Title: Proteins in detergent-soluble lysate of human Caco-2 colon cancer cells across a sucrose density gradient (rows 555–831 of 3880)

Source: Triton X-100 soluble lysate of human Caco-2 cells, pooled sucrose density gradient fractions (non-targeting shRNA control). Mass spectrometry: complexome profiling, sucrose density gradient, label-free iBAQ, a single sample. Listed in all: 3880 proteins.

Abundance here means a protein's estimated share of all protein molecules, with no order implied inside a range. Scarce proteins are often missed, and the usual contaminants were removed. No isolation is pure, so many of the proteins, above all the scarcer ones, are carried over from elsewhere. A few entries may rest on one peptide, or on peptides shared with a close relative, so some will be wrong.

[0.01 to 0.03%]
• Alanine--tRNA ligase, cytoplasmic (AARS1) [P49588]	annotated in: cytoplasm and nucleus
• Putative protein-lysine deacylase ABHD14B (ABHD14B) [Q96IU4]	annotated in: cytoplasm and nucleus
• Costars family protein ABRACL (ABRACL) [Q9P1F3]
• Very long-chain specific acyl-CoA dehydrogenase, mitochondrial (ACADVL) [P49748]	annotated in: mitochondrion
• Acyl-coenzyme A thioesterase 1 (ACOT1) [Q86TX2]	annotated in: cytoplasm and cytosol
• Cytosolic acyl coenzyme A thioester hydrolase (ACOT7) [O00154]	annotated in: cytoplasm and cytosol
• Long-chain-fatty-acid--CoA ligase 4 (ACSL4) [O60488]	annotated in: mitochondrion and peroxisome
• Long-chain-fatty-acid--CoA ligase 5 (ACSL5) [Q9ULC5]	annotated in: mitochondrion and endoplasmic reticulum
• Adenosine kinase (ADK) [P55263]	annotated in: nucleus and cytoplasm
• Adenylosuccinate synthetase isozyme 2 (ADSS2) [P30520]	annotated in: cytoplasm and mitochondrion
• Arf-GAP domain and FG repeat-containing protein 1 (AGFG1) [P52594]	annotated in: nucleus and cytoplasmic vesicle
• Adenylate kinase isoenzyme 1 (AK1) [Q5T9B7]
• Adenylate kinase 2, mitochondrial (AK2) [F8W1A4]
• Alpha-aminoadipic semialdehyde dehydrogenase (ALDH7A1) [A0A1B0GW77]
• Anti-Muellerian hormone type-2 receptor (AMHR2) [Q16671]	annotated in: membrane
• AP-1 complex subunit beta-1 (AP1B1) [Q10567]	annotated in: Golgi and cytoplasmic vesicle
• Apoptosis inhibitor 5 (API5) [Q9BZZ5]	annotated in: nucleus and cytoplasm
• Amyloid beta precursor like protein 2 (APLP2) [Q06481]	annotated in: cell membrane and nucleus
• Apolipoprotein E (APOE) [P02649]	annotated in: secreted and extracellular space
• Rho GTPase-activating protein 1 (ARHGAP1) [Q07960]	annotated in: cytoplasm
• Actin-related protein 2/3 complex subunit 5 (ARPC5) [O15511]	annotated in: cytoplasm and cytoskeleton
• Sarcoplasmic/endoplasmic reticulum calcium ATPase 2 (ATP2A2) [P16615]	annotated in: endoplasmic reticulum and sarcoplasmic reticulum membrane
• ATP synthase F(1) complex subunit alpha, mitochondrial (ATP5F1A) [P25705]	annotated in: mitochondrion and cell membrane
• V-type proton ATPase subunit S1 (ATP6AP1) [Q15904]	annotated in: endoplasmic reticulum and cytoplasmic vesicle
• V-type proton ATPase catalytic subunit A (ATP6V1A) [P38606]	annotated in: cytoplasm and cytosol
• Beta-2-microglobulin (B2M) [P61769]	annotated in: secreted and cell surface
• Brain acid soluble protein 1 (BASP1) [P80723]	annotated in: cell membrane and cell projection
• Apoptosis regulator BAX (BAX) [Q07812]	annotated in: mitochondrion and cytoplasm
• Basal cell adhesion molecule (BCAM) [P50895]	annotated in: cell membrane
• Branched-chain-amino-acid aminotransferase (BCAT2) [B3KSI3]
• Myc box-dependent-interacting protein 1 (BIN1) [O00499]	annotated in: nucleus and cytoplasm
• BRI3-binding protein (BRI3BP) [Q8WY22]	annotated in: mitochondrion
• Cell adhesion molecule 1 (CADM1) [A0A087X1W8]
• Cullin-associated NEDD8-dissociated protein 1 (CAND1) [Q86VP6]	annotated in: cytoplasm and nucleus
• Caprin-1 (CAPRIN1) [Q14444]	annotated in: cytoplasm and cytoplasmic ribonucleoprotein granule
• Carbonyl reductase [NADPH] 1 (CBR1) [P16152]	annotated in: cytoplasm
• Coiled-coil domain-containing protein 6 (CCDC6) [Q16204]	annotated in: cytoplasm and cytoskeleton
• Tetraspanin (CD151) [E9PMR4]
• CD276 antigen (CD276) [A0A0C4DGH0]
• CD44 antigen (CD44) [H0YD13]
• Membrane cofactor protein (CD46) [P15529]	annotated in: cytoplasmic vesicle and secretory vesicle
• Anamorsin (CIAPIN1) [Q6FI81]	annotated in: cytoplasm and nucleus
• Claudin-4 (CLDN4) [O14493]	annotated in: cell junction and tight junction
• Chloride intracellular channel protein 4 (CLIC4) [Q9Y696]	annotated in: cytoplasm and cytoskeleton
• Clathrin heavy chain (CLTC) [A0A087WVQ6]
• UMP-CMP kinase (CMPK1) [P30085]	annotated in: nucleus and cytoplasm
• Catechol O-methyltransferase (COMT) [P21964]	annotated in: cytoplasm and cell membrane
• Cytochrome c oxidase subunit 5A, mitochondrial (COX5A) [P20674]	annotated in: mitochondrion
• Cytochrome c oxidase subunit 5B, mitochondrial (COX5B) [P10606]	annotated in: mitochondrion
• Serine/threonine-protein phosphatase CPPED1 (CPPED1) [Q9BRF8]	annotated in: cytoplasm
• Protein crumbs homolog 3 (CRB3) [Q9BUF7]	annotated in: apical cell membrane and cell junction
• Crk-like protein (CRKL) [P46109]
• Quinone oxidoreductase (CRYZ) [Q08257]	annotated in: cytoplasm
• Catenin alpha-1 (CTNNA1) [P35221]	annotated in: cytoplasm and cytoskeleton
• Catenin delta-1 (CTNND1) [C9JZR2]
• Pro-cathepsin H (CTSH) [A0A087X0D5]
• Cathepsin Z (CTSZ) [Q9UBR2]	annotated in: lysosome
• DAZ-associated protein 1 (DAZAP1) [K7EQ55]
• Drebrin (DBN1) [Q16643]	annotated in: cytoplasm and cell projection
• m7GpppX diphosphatase (DCPS) [Q96C86]	annotated in: cytoplasm and nucleus
• ATP-dependent RNA helicase DDX3X (DDX3X) [A0A0D9SFB3]
• Density-regulated protein (DENR) [O43583]	annotated in: cytoplasm
• Dehydrogenase/reductase SDR family member 4 (DHRS4) [Q9BTZ2]	annotated in: peroxisome and nucleus
• DnaJ homolog subfamily B member 1 (DNAJB1) [P25685]	annotated in: cytoplasm and nucleus
• DnaJ homolog subfamily C member 9 (DNAJC9) [Q8WXX5]	annotated in: nucleus and cytoplasm
• D-aminoacyl-tRNA deacylase 1 (DTD1) [Q8TEA8]	annotated in: nucleus and cytoplasm
• Thymidylate kinase (DTYMK) [P23919]
• Deoxyuridine 5'-triphosphate nucleotidohydrolase, mitochondrial (DUT) [P33316]	annotated in: nucleus and mitochondrion
• EH domain-containing protein 1 (EHD1) [Q9H4M9]	annotated in: recycling endosome membrane and early endosome membrane
• Probable RNA-binding protein EIF1AD (EIF1AD) [Q8N9N8]	annotated in: nucleus
• Eukaryotic translation initiation factor 2 subunit 3 (EIF2S3) [P41091]	annotated in: cytoplasm and cytosol
• Eukaryotic translation initiation factor 3 subunit J (EIF3J) [O75822]	annotated in: cytoplasm
• Eukaryotic initiation factor 4A-III (EIF4A3) [P38919]	annotated in: nucleus and cytoplasm
• Eukaryotic translation initiation factor 4 gamma 1 (EIF4G1) [E7EX73]
• Eukaryotic translation initiation factor 5 (EIF5) [P55010]	annotated in: cytoplasm
• Elongin-B (ELOB) [Q15370]	annotated in: nucleus
• Echinoderm microtubule-associated protein-like 4 (EML4) [Q9HC35]	annotated in: cytoplasm and cytoskeleton
• Band 4.1-like protein 2 (EPB41L2) [E9PHY5]
• Epoxide hydrolase 1 (EPHX1) [P07099]	annotated in: microsome membrane and endoplasmic reticulum
• Endoplasmic reticulum resident protein 44 (ERP44) [Q9BS26]	annotated in: endoplasmic reticulum
• Persulfide dioxygenase ETHE1, mitochondrial (ETHE1) [M0QXB5]
• Flap endonuclease 1 (FEN1) [P39748]	annotated in: nucleus and nucleolus
• Fumarate hydratase, mitochondrial (FH) [P07954]	annotated in: mitochondrion and cytoplasm
• Ras GTPase-activating protein-binding protein 2 (G3BP2) [Q9UN86]	annotated in: cytoplasm and stress granule
• Gamma-aminobutyric acid receptor-associated protein-like 2 (GABARAPL2) [P60520]	annotated in: cytoplasmic vesicle and autophagosome
• Galactokinase (GALK1) [P51570]
• Polypeptide N-acetylgalactosaminyltransferase 2 (GALNT2) [Q10471]	annotated in: Golgi and secreted
• Trifunctional purine biosynthetic protein adenosine-3 (GART) [P22102]
• Grancalcin (GCA) [H7BXD5]
• Elongation factor G, mitochondrial (GFM1) [Q96RP9]	annotated in: mitochondrion
• Gamma-glutamylcyclotransferase (GGCT) [O75223]
• Beta-galactosidase (GLB1) [P16278]	annotated in: lysosome and cytoplasm
• Glyoxalase domain-containing protein 4 (GLOD4) [Q9HC38]	annotated in: mitochondrion
• Glutaredoxin-3 (GLRX3) [O76003]	annotated in: cytoplasm and cytosol
• Glutamate dehydrogenase 1, mitochondrial (GLUD1) [P00367]	annotated in: mitochondrion and endoplasmic reticulum
• GMP synthase [glutamine-hydrolyzing] (GMPS) [P49915]	annotated in: cytoplasm and cytosol
• N-acetylglucosamine-6-sulfatase (GNS) [P15586]	annotated in: lysosome
• Eukaryotic peptide chain release factor GTP-binding subunit ERF3A (GSPT1) [P15170]
• Glutathione S-transferase kappa 1 (GSTK1) [Q9Y2Q3]	annotated in: peroxisome
• Glutathione S-transferase omega-1 (GSTO1) [P78417]	annotated in: cytoplasm and cytosol
• General transcription factor IIF subunit 2 (GTF2F2) [P13984]	annotated in: nucleus
• Histone H2B type 1-M (H2BC14) [Q99879]	annotated in: nucleus and chromosome
• Histone H3 (H3F3B) [K7EK07]
• Hydroxyacyl-coenzyme A dehydrogenase, mitochondrial (HADH) [A0A1W2PNM1]
• Trifunctional enzyme subunit alpha, mitochondrial (HADHA) [P40939]	annotated in: mitochondrion
• Trifunctional enzyme subunit beta, mitochondrial (HADHB) [P55084]	annotated in: mitochondrion and endoplasmic reticulum
• Hydroxyacylglutathione hydrolase, mitochondrial (HAGH) [H3BPK3]
• Haloacid dehalogenase-like hydrolase domain-containing 5 (HDHD5) [Q9BXW7]
• Beta-hexosaminidase subunit beta (HEXB) [P07686]	annotated in: lysosome and cytoplasmic vesicle
• Protein HEXIM1 (HEXIM1) [O94992]	annotated in: nucleus and cytoplasm
• Hepatocyte growth factor-regulated tyrosine kinase substrate (HGS) [O14964]	annotated in: cytoplasm and early endosome membrane
• 3-hydroxyisobutyrate dehydrogenase, mitochondrial (HIBADH) [P31937]	annotated in: mitochondrion
• Porphobilinogen deaminase (HMBS) [F5H345]
• High mobility group protein B3 (HMGB3) [E9PES6]
• Heterogeneous nuclear ribonucleoprotein A0 (HNRNPA0) [Q13151]	annotated in: nucleus
• Heterogeneous nuclear ribonucleoprotein A3 (HNRNPA3) [P51991]	annotated in: nucleus
• Heterogeneous nuclear ribonucleoprotein A/B (HNRNPAB) [D6R9P3]
• Heterogeneous nuclear ribonucleoprotein M (HNRNPM) [A0A087X0X3]
• Putative heat shock protein HSP 90-beta 2 (HSP90AB2P) [Q58FF8]	annotated in: cytoplasm
• Heat shock protein 105 kDa (HSPH1) [Q92598]	annotated in: cytoplasm
• Iron-sulfur cluster assembly factor IBA57, mitochondrial (IBA57) [Q5T440]	annotated in: mitochondrion
• Intercellular adhesion molecule 1 (ICAM1) [P05362]	annotated in: membrane
• Isocitrate dehydrogenase [NAD] subunit alpha, mitochondrial (IDH3A) [P50213]	annotated in: mitochondrion
• Isocitrate dehydrogenase (IDH3B) [A0A087WZN1]
• Intraflagellar transport protein 25 homolog (IFT25) [Q9Y547]	annotated in: cell projection and cilium
• Interferon regulatory factor 2-binding protein 2 (IRF2BP2) [Q7Z5L9]	annotated in: cytoplasm and nucleus
• Ubiquitin-like protein ISG15 (ISG15) [P05161]	annotated in: cytoplasm and secreted
• Isochorismatase domain-containing protein 1 (ISOC1) [Q96CN7]
• Junction plakoglobin (JUP) [P14923]	annotated in: cell junction and adherens junction
• Uncharacterized protein KIAA0040 (KIAA0040) [Q15053]	annotated in: membrane
• Kinesin-1 heavy chain (KIF5B) [P33176]	annotated in: cytoplasm and cytoskeleton
• Importin subunit alpha-1 (KPNA2) [P52292]	annotated in: cytoplasm and nucleus
• Plastin-2 (LCP1) [P13796]	annotated in: cytoplasm and cytoskeleton
• Galectin-related protein (LGALSL) [Q3ZCW2]
• Leucyl-cystinyl aminopeptidase (LNPEP) [Q9UIQ6]	annotated in: cell membrane and secreted
• Endoplasmic reticulum junction formation protein lunapark (LNPK) [Q9C0E8]	annotated in: endoplasmic reticulum
• Lipoma-preferred partner (LPP) [Q93052]	annotated in: nucleus and cytoplasm
• Leucine-rich PPR motif-containing protein, mitochondrial (LRPPRC) [P42704]	annotated in: mitochondrion and nucleus
• U6 snRNA-associated Sm-like protein LSm7 (LSM7) [Q9UK45]	annotated in: nucleus
• U6 snRNA-associated Sm-like protein LSm8 (LSM8) [O95777]	annotated in: nucleus
• Lanosterol synthase (LSS) [P48449]	annotated in: endoplasmic reticulum
• Acyl-protein thioesterase 2 (LYPLA2) [O95372]	annotated in: cytoplasm
• Lysophospholipase-like protein 1 (LYPLAL1) [Q5VWZ2]	annotated in: cytoplasm and cytosol
• Complex III assembly factor LYRM7 (LYRM7) [Q5U5X0]	annotated in: mitochondrion
• Lysozyme C (LYZ) [P61626]	annotated in: secreted
• Protein mago nashi homolog 2 (MAGOHB) [Q96A72]	annotated in: nucleus
• Dual specificity mitogen-activated protein kinase kinase 2 (MAP2K2) [P36507]	annotated in: cytoplasm and membrane
• Microtubule-associated protein 4 (MAP4) [P27816]	annotated in: cytoplasm and cytoskeleton
• Mitogen-activated protein kinase 1 (MAPK1) [P28482]	annotated in: cytoplasm and cytoskeleton
• S-adenosylmethionine synthase isoform type-2 (MAT2A) [P31153]
• Methylcrotonoyl-CoA carboxylase beta chain, mitochondrial (MCCC2) [Q9HCC0]	annotated in: mitochondrion
• DNA replication licensing factor MCM2 (MCM2) [P49736]	annotated in: nucleus and chromosome
• DNA replication licensing factor MCM3 (MCM3) [P25205]	annotated in: nucleus and chromosome
• DNA replication licensing factor MCM6 (MCM6) [Q14566]	annotated in: nucleus and chromosome
• Protein MEMO1 (MEMO1) [Q9Y316]
• LRP chaperone MESD (MESD) [Q14696]	annotated in: endoplasmic reticulum
• Lactadherin (MFGE8) [Q08431]	annotated in: membrane and secreted
• Microsomal glutathione S-transferase 1 (MGST1) [P10620]	annotated in: endoplasmic reticulum and mitochondrion
• Microsomal glutathione S-transferase 2 (MGST2) [Q99735]	annotated in: endoplasmic reticulum and microsome membrane
• Corrinoid adenosyltransferase MMAB (MMAB) [Q96EY8]	annotated in: mitochondrion
• Myelin protein zero-like protein 1 (MPZL1) [O95297]	annotated in: membrane
• Myoferlin (MYOF) [Q9NZM1]	annotated in: cell membrane and nucleus
• N-acetylated-alpha-linked acidic dipeptidase 2 (NAALAD2) [Q9Y3Q0]	annotated in: cell membrane
• Nucleolin (NCL) [P19338]	annotated in: nucleus and nucleolus
• Nicastrin (NCSTN) [Q92542]	annotated in: membrane and cytoplasmic vesicle membrane
• NDRG family member 3, isoform CRA_c (NDRG3) [Q5TH30]
• NADH dehydrogenase [ubiquinone] 1 alpha subcomplex subunit 5 (NDUFA5) [Q16718]	annotated in: mitochondrion
• NADH dehydrogenase [ubiquinone] iron-sulfur protein 6, mitochondrial (NDUFS6) [O75380]	annotated in: mitochondrion
• Sialidase-1 (NEU1) [Q99519]	annotated in: lysosome and cell membrane
• Aminopeptidase (NPEPPS) [E9PLK3]
• Nuclear receptor 2C2-associated protein (NR2C2AP) [Q86WQ0]	annotated in: nucleus
• Sterol-4-alpha-carboxylate 3-dehydrogenase, decarboxylating (NSDHL) [Q15738]	annotated in: endoplasmic reticulum and lipid droplet
• NSFL1 cofactor p47 (NSFL1C) [Q9UNZ2]	annotated in: nucleus and Golgi
• Oxidized purine nucleoside triphosphate hydrolase (NUDT1) [P36639]	annotated in: cytoplasm and cytosol
• Diphosphoinositol polyphosphate phosphohydrolase 2 (NUDT4) [Q9NZJ9]	annotated in: cytoplasm
• Nuclear pore glycoprotein p62 (NUP62) [P37198]	annotated in: nucleus and nuclear pore complex
• Opioid growth factor receptor (OGFR) [Q9NZT2]	annotated in: cytoplasm and nucleus
• Obg-like ATPase 1 (OLA1) [J3KQ32]
• Oligosaccharyltransferase complex subunit OSTC (OSTC) [Q9NRP0]	annotated in: endoplasmic reticulum and membrane
• Polyadenylate-binding protein (PABPC1) [A0A087WTT1]
• Serine/threonine-protein kinase PAK 1 (PAK1) [Q13153]	annotated in: cytoplasm and cell junction
• Poly [ADP-ribose] polymerase 1 (PARP1) [P09874]	annotated in: chromosome and nucleus
• 28 kDa heat- and acid-stable phosphoprotein (PDAP1) [Q13442]
• HCG1985580, isoform CRA_c (PDCD6) [A0A024QZ42]
• Pyridoxal kinase (PDXK) [O00764]	annotated in: cytoplasm and cytosol
• Xaa-Pro dipeptidase (PEPD) [P12955]
• ATP-dependent 6-phosphofructokinase, liver type (PFKL) [P17858]	annotated in: cytoplasm
• Membrane-associated progesterone receptor component 1 (PGRMC1) [O00264]	annotated in: microsome membrane and smooth endoplasmic reticulum membrane
• Plasmolipin (PLLP) [H3BN27]
• Proteolipid protein 2 (PLP2) [Q04941]	annotated in: membrane
• Phospholipid scramblase (PLSCR1) [C9J7K9]
• Purine nucleoside phosphorylase (PNP) [P00491]	annotated in: cytoplasm
• NADPH--cytochrome P450 reductase (POR) [P16435]	annotated in: endoplasmic reticulum
• POU domain protein (POU2F1) [A0A0C4DG88]
• Peptidyl-prolyl cis-trans isomerase C (PPIC) [P45877]	annotated in: cytoplasm
• Peptidyl-prolyl cis-trans isomerase D (PPID) [Q08752]	annotated in: cytoplasm and nucleus
• Protein phosphatase methylesterase 1 (PPME1) [Q9Y570]
• Palmitoyl-protein thioesterase 1 (PPT1) [A0A2C9F2P4]
• Lysosomal Pro-X carboxypeptidase (PRCP) [P42785]	annotated in: lysosome
• Glucosidase 2 subunit beta (PRKCSH) [K7ELL7]
• Peroxiredoxin-like 2A (PRXL2A) [Q9BRX8]	annotated in: cytoplasm and secreted
• Phosphoserine aminotransferase (PSAT1) [Q9Y617]
• 26S proteasome non-ATPase regulatory subunit 4 (PSMD4) [P55036]
• Paraspeckle component 1 (PSPC1) [Q8WXF1]	annotated in: nucleus and nucleolus
• Putative peptidyl-tRNA hydrolase PTRHD1 (PTRHD1) [Q6GMV3]
• Pseudouridine-5'-phosphatase (PUDP) [Q08623]
• Poliovirus receptor (PVR) [A0A0A0MSA9]
• Dihydropteridine reductase (QDPR) [P09417]
• Ras-related protein Rab-14 (RAB14) [P61106]	annotated in: recycling endosome and early endosome membrane
• Ras-related protein Rab-1A (RAB1A) [P62820]	annotated in: Golgi and endoplasmic reticulum
• Ras-related protein Rap-2c (RAP2C) [Q9Y3L5]	annotated in: cytoplasm and recycling endosome membrane
• RNA-binding protein 12 (RBM12) [Q9NTZ6]	annotated in: nucleus
• Reticulocalbin-1 (RCN1) [Q15293]	annotated in: endoplasmic reticulum
• Receptor expression-enhancing protein 6 (REEP6) [Q96HR9]	annotated in: endoplasmic reticulum and cytoplasmic vesicle
• Rho-related GTP-binding protein RhoG (RHOG) [P84095]	annotated in: cell membrane
• Aminopeptidase B (RNPEP) [Q9H4A4]	annotated in: secreted
• Replication protein A 14 kDa subunit (RPA3) [P35244]	annotated in: nucleus
• Large ribosomal subunit protein eL29 (RPL29) [P47914]	annotated in: cytoplasm
• Large ribosomal subunit protein P2 (RPLP2) [P05387]
• Uncharacterized protein (RPS15A) [H3BN98]
• Small ribosomal subunit protein uS13 (RPS18) [P62269]	annotated in: cytoplasm
• Small ribosomal subunit protein eS27 (RPS27) [P42677]	annotated in: cytoplasm and nucleus
• Small ribosomal subunit protein uS14 (RPS29) [P62273]	annotated in: cytoplasm and cytosol
• Small ribosomal subunit protein uS3 (RPS3) [P23396]	annotated in: cytoplasm and nucleus
• Reticulon-3 (RTN3) [O95197]	annotated in: endoplasmic reticulum and Golgi
• Protein S100-A14 (S100A14) [Q9HCY8]	annotated in: cytoplasm
• Small COPII coat GTPase SAR1B (SAR1B) [Q9Y6B6]	annotated in: endoplasmic reticulum and Golgi
• SCARB1 protein (SCARB1) [B7ZKQ9]
• Saccharopine dehydrogenase-like oxidoreductase (SCCPDH) [Q8NBX0]
• Succinate dehydrogenase [ubiquinone] flavoprotein subunit, mitochondrial (SDHA) [P31040]	annotated in: mitochondrion
• Adapter SH3BGRL (SH3BGRL) [O75368]	annotated in: cytoplasm and cytosol
• S-phase kinase-associated protein 1 (SKP1) [P63208]
• Monocarboxylate transporter 1 (SLC16A1) [P53985]	annotated in: cell membrane and basolateral cell membrane
• Staphylococcal nuclease domain-containing protein 1 (SND1) [Q7KZF4]	annotated in: cytoplasm and nucleus
• NHP2-like protein 1 (SNU13) [B1AHD1]
• Sorting nexin-1 (SNX1) [Q13596]	annotated in: endosome membrane and Golgi
• Sorting nexin-2 (SNX2) [O60749]	annotated in: early endosome membrane and cell projection
• Sorbitol dehydrogenase (SORD) [Q00796]	annotated in: mitochondrion and cell projection
• Serine palmitoyltransferase 1 (SPTLC1) [O15269]	annotated in: endoplasmic reticulum
• Sorcin (SRI) [C9J0K6]
• Signal recognition particle 14 kDa protein (SRP14) [P37108]	annotated in: cytoplasm
• Signal recognition particle receptor subunit beta (SRPRB) [Q9Y5M8]	annotated in: endoplasmic reticulum
• Sulfiredoxin-1 (SRXN1) [Q9BYN0]	annotated in: cytoplasm
• Translocon-associated protein subunit alpha (SSR1) [C9J3L8]
• Signal transducing adapter molecule 1 (STAM) [Q92783]	annotated in: cytoplasm and early endosome membrane
• Serine-threonine kinase receptor-associated protein (STRAP) [Q9Y3F4]	annotated in: cytoplasm and nucleus
• Succinate--CoA ligase [GDP-forming] subunit beta, mitochondrial (SUCLG2) [Q96I99]	annotated in: mitochondrion
• Sulfatase-modifying factor 2 (SUMF2) [J3KQJ1]
• Tax1-binding protein 3 (TAX1BP3) [O14907]	annotated in: cytoplasm and nucleus
• Tubulin-folding cofactor B (TBCB) [K7EK42]
• Treacle protein (TCOF1) [Q13428]	annotated in: nucleus and nucleolus
• Mitochondrial import inner membrane translocase subunit TIM44 (TIMM44) [O43615]	annotated in: mitochondrion
• Transmembrane 9 superfamily member 3 (TM9SF3) [Q9HD45]	annotated in: membrane
• Transmembrane 9 superfamily member (TM9SF4) [A0A0C4DFM1]
• Transmembrane protein 106B (TMEM106B) [Q9NUM4]	annotated in: late endosome membrane and lysosome
• Transmembrane protein 14C (TMEM14C) [Q9P0S9]	annotated in: mitochondrion
• Transmembrane protein 179B (TMEM179B) [Q7Z7N9]	annotated in: membrane
• Cell cycle control protein 50A (TMEM30A) [Q9NV96]	annotated in: membrane and cell membrane
• Thioredoxin-related transmembrane protein 1 (TMX1) [Q9H3N1]	annotated in: endoplasmic reticulum and mitochondrion
• Mitochondrial import receptor subunit TOM34 (TOMM34) [Q15785]	annotated in: cytoplasm and mitochondrion
• Tripeptidyl-peptidase 1 (TPP1) [O14773]	annotated in: lysosome and melanosome
• Elongation factor Ts, mitochondrial (TSFM) [P43897]	annotated in: mitochondrion
• Tubulin alpha chain (TUBA1C) [F5H5D3]
• Thioredoxin-like protein 1 (TXNL1) [O43396]	annotated in: cytoplasm and nucleus
• U2 snRNP auxiliary factor large subunit (U2AF2) [K7ENG2]
• SUMO-activating enzyme subunit 2 (UBA2) [Q9UBT2]	annotated in: cytoplasm and nucleus
• Ubiquitin-conjugating enzyme E2 K (UBE2K) [P61086]	annotated in: cytoplasm
• Ubiquitin-conjugating enzyme E2 variant 2 (UBE2V2) [Q15819]
• Ubiquitin-conjugating enzyme E2 Z (UBE2Z) [Q9H832]	annotated in: cytoplasm and nucleus
• Ubiquitin-like protein 5 (UBL5) [Q9BZL1]	annotated in: cytoplasm and nucleus
• Ubiquilin-2 (UBQLN2) [Q9UHD9]	annotated in: cytoplasm and nucleus
• Vasodilator-stimulated phosphoprotein (VASP) [P50552]	annotated in: cytoplasm and cytoskeleton
• Vinculin (VCL) [P18206]	annotated in: cell membrane and cell junction
• WW domain-binding protein 11 (WBP11) [Q9Y2W2]	annotated in: nucleus and cytoplasm
• WD repeat and FYVE domain-containing protein 1 (WDFY1) [Q8IWB7]	annotated in: early endosome
• Exportin-1 (XPO1) [O14980]	annotated in: cytoplasm and nucleus
• 14-3-3 protein gamma (YWHAG) [P61981]	annotated in: cytoplasm and cytosol